**Immunoglobulin lambda variable 1-36 (IGLV1-36) in Homo sapiens [A0A0B4J1U3]**

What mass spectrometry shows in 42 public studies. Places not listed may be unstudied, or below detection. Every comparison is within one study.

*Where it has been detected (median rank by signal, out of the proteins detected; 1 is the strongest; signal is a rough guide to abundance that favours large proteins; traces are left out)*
* surgical drain fluid | no. 240 of 1700 (1 study)
* blood plasma (Homo sapiens with Severe acute respiratory syndrome coronavirus 2) | no. 160 of 290 (1 study)
* blood plasma | no. 220 of 440 (25 studies, middle half 200 to 270)
* blood serum | no. 220 of 420 (10 studies, middle half 200 to 240)
* drain fluid | no. 450 of 1500 (1 study)
* bronchoalveolar lavage fluid | no. 530 of 1800 (1 study)
* tear fluid | no. 860 of 2400 (3 studies, 480 to 980)
* cerebrospinal fluid | no. 730 of 1100 (2 studies, 690 to 780)

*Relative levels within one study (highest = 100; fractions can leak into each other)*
* fractions of blood plasma: whole 100, extracellular vesicles 48

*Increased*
* reconditioning with whole blood vs decellularized [tissue-engineered human veins]: 3.6× (n=15)